== Monostearin ==

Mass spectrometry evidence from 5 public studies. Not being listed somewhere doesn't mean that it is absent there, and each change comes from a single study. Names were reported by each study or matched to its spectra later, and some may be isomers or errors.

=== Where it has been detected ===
- cultured cells (Beauveria bassiana) | 1 study
- larva (Duponchelia fovealis) | 1 study
- larva (Duponchelia fovealis with Beauveria bassiana) | 1 study
- embryo (Hordeum vulgare) | 1 study
- leaf (Sisymbrium officinale) | 1 study
- seed (Vigna unguiculata) | 1 study

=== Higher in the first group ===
- seeds of cowpea (Vigna unguiculata) | germinated 24 h (30 °C, 6 h light, 110% water) vs soaked 5 h | 3.9× (n=3)
- seeds of cowpea (Vigna unguiculata) | 35 °C vs 25 °C germination, both dark and 80% water | 3.9× (n=3)